Title: Drosophila melanogaster LD03592p (Snap29) [Q9W1I8]

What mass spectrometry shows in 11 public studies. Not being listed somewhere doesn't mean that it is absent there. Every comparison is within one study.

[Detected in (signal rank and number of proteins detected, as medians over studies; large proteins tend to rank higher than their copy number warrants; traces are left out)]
- testis	no. 1900 of 5700 (1 study)
- embryo	no. 1100 of 1600 (1 study)
- prepupa	no. 2600 of 6900 (1 study)
- S2R+ cells	no. 2000 of 4200 (1 study)
- head	no. 2700 of 5300 (3 studies, 2300 to 3300)
- larva	no. 3100 of 5100 (2 studies, 2500 to 3600)

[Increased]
- salm knockdown vs wild type — indirect flight muscles of adult Drosophila melanogaster — 1.6x (n=2)
- Fl(2)d knockdown vs lacZ control knockdown — Drosophila S2R+ cells — 1.6x (n=4)

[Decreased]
- POLγ exonuclease-deficient mtDNA mutator vs tamas wild-type control — fat body of third instar Drosophila melanogaster larvae — 1.5x (n=4)

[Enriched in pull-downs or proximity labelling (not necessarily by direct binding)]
- cytosolic V5-TurboID vs lacZ without TurboID — NeutrAvidin pull-downs of biotinylated proteins from fat body of Drosophila melanogaster larvae 0 h after wing imaginal disc ablation — quantified only in cytosolic V5-TurboID (n=3)
- cytosolic V5-TurboID vs lacZ without TurboID — NeutrAvidin pull-downs of biotinylated proteins from fat body of non-ablated Drosophila melanogaster larvae, sampled at the 0 h time point — quantified only in cytosolic V5-TurboID (n=3)
- anti-BRP immunoprecipitation vs IgG control — immunoprecipitates from synaptosome preparations of adult Drosophila melanogaster heads — 7.9x (n=4)